== Xenopus laevis Tubulin alpha chain (tuba5.L) ==

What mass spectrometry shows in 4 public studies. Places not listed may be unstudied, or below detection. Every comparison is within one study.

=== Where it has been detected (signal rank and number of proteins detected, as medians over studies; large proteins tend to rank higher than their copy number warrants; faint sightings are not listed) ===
* oocytes [rank 230 of 5100 (1 study)]
* D11 blastomere [rank 150 of 430 (1 study)]
* animal cap blastomeres [rank 280 of 740 (1 study)]

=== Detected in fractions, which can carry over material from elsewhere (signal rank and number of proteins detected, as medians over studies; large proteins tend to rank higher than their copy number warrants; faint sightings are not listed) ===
* D11 blastomere, aspirated subcellular portion [rank 220 of 1200 (1 study)]

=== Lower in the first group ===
* dexamethasone (48 h) vs not induced, in Xenopus laevis A6-MCI kidney epithelial cells (inducible Multicilin): 1.8× (n=3)
* dexamethasone (72 h) vs not induced, in Xenopus laevis A6-MCI kidney epithelial cells (inducible Multicilin): 2× (n=3)